## Ketol-acid reductoisomerase (NADP(+)) (ilvC) in Cupriavidus necator

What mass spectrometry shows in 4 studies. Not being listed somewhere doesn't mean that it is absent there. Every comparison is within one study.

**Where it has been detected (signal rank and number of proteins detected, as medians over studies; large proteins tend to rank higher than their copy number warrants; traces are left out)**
cultured cells [no. 68 of 1200 (4 studies, 13 to 220)]

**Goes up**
dilution rate 0.25 per h vs 0.05 per h, both fructose-limited [Cupriavidus necator H16 cells from substrate-limited chemostats]: 2.7× (n=4)
dilution rate 0.25 per h vs 0.05 per h, both formate-limited [Cupriavidus necator H16 cells from substrate-limited chemostats]: 2.4× (n=4)